Title: rpl10 Ribosomal protein L10, Oreochromis niloticus

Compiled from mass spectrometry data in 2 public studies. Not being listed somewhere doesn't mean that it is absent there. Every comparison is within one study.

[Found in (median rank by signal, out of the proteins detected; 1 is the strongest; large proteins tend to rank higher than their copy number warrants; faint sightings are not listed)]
  kidney	rank 390 of 1100 (1 study)
  sperm	rank 1500 of 2700 (1 study)

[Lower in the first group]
  sperm of adult male Nile tilapia; 32 °C vs 28 °C for 120 days: 2.9x (n=6)